grp – Glutamate uptake regulatory protein in Bordetella pertussis

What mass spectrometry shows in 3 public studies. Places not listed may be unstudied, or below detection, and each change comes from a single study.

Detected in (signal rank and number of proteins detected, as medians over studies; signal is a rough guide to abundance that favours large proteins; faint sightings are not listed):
- cultured cells: rank 600 of 1900 (2 studies, 170 to 1000)

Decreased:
- JN1 rplN 5'-UTR mutant vs wild type, in Bordetella pertussis Tohama I bacterial cells grown in Stainer-Scholte medium: 2.4x (n=3)
- 50 mM MgSO4 modulating conditions vs non-modulating conditions, in wild type, in Bordetella pertussis Tohama I cells grown in Stainer-Scholte medium: 1.8x (n=5)